**wrbA – trp repressor binding protein, Salmonella enterica**

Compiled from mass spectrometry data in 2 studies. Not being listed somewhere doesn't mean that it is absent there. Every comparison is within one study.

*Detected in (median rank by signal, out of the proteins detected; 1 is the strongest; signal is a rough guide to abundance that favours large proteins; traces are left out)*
cultured cells; no. 250 of 1600 (2 studies, 100 to 400)

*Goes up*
Salmonella enterica serovar Typhimurium SL1344 cultures grown in LB 0.3 M NaCl for 4 h | 1 mM 3-methylindole vs mock | 1.4x (n=4)
Salmonella enterica serovar Typhimurium SL1344 cultures grown in LB 0.3 M NaCl for 4 h | 1 mM 6-methylindole vs mock | 1.4x (n=4)
Salmonella enterica serovar Typhimurium SL1344 cultures grown in LB 0.3 M NaCl for 4 h | 1 mM 7-methylindole vs mock | 1.3x (n=4)